## Salmo salar VDAC1 (Voltage-dependent anion-selective channel protein 1) [B5X3F1]

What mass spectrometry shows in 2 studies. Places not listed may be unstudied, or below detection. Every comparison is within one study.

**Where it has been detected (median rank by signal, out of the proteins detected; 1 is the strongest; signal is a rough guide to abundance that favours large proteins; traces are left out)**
cerebellum  rank 51 of 9300 (1 study)
optic tectum  rank 58 of 9400 (1 study)
telencephalon  rank 60 of 9700 (1 study)
medulla oblongata  rank 77 of 9100 (1 study)
pituitary gland  rank 160 of 9400 (1 study)
skin mucus  rank 500 of 860 (1 study)